Usp42 Ubiquitin carboxyl-terminal hydrolase 42, Rattus norvegicus

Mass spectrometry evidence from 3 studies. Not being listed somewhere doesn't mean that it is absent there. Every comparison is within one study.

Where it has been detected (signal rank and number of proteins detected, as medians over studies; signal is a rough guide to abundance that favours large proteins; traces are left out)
  testis — rank 3800 of 5600 (1 study)

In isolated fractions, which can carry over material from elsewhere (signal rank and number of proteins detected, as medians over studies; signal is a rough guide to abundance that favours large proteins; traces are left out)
  INS-1E cells, nucleus — rank 2300 of 9300 (1 study)

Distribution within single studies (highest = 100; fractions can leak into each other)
  fractions of INS-1E cells: nucleus 100, whole 6, membranes 4

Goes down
  thapsigargin 200 nM (24 h) vs untreated [rat INS-1E insulinoma cells]: 1.4× (n=2)

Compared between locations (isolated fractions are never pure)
  nucleus vs total lysate [Rattus norvegicus INS-1E cells]: 16× higher (n=3)